**Fibrous sheath-interacting protein 2 (Fsip2) in Rattus norvegicus**

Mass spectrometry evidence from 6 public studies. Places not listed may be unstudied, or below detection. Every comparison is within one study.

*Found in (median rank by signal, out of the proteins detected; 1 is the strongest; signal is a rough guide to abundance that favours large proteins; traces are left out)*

- PC12 cells; rank 1600 of 3600 (1 study)
- liver; rank 1900 of 4100 (1 study)
- nucleus accumbens; rank 2500 of 4600 (1 study)
- neurointermediate lobe of pituitary; rank 3300 of 7800 (1 study)
- testis; rank 3900 of 5600 (1 study)

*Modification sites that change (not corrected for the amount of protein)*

- S4122 phosphorylation (A0A0G2K296): DNP vs untreated, in differentiated rat L6 myotubes: 7.8x higher (n=4)